## Oryza sativa COP9 signalosome complex subunit 3 (Os08g0119000) [Q6ZJ47]

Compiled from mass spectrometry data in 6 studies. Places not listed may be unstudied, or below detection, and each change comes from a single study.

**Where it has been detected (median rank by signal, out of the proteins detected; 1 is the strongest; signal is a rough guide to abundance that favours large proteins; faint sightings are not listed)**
• shoot (Oryza sativa with Rhizoctonia solani)	#1900 of 4300 (1 study)
• shoot	#2000 of 4300 (1 study)
• seed	#3100 of 6000 (1 study)
• seedling	#2600 of 4200 (1 study)
• leaf	#4200 of 7700 (4 studies, 2700 to 6000)